# VSIG2, V-set and immunoglobulin domain containing 2 in Sus scrofa

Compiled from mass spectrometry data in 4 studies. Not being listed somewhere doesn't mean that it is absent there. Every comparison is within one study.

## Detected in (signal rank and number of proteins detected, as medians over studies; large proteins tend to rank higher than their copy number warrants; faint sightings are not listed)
stomach fundus	no. 240 of 2400 (1 study)
lung	no. 1100 of 4600 (1 study)
stomach pylorus	no. 980 of 3000 (1 study)
lung	no. 1400 of 6100 (1 study)

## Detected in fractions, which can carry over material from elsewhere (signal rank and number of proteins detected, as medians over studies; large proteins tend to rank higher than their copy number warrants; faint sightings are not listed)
gastric parietal cells, stimulation-associated vesicles	no. 46 of 2400 (1 study)
gastric parietal cells, tubulovesicles	no. 75 of 2400 (1 study)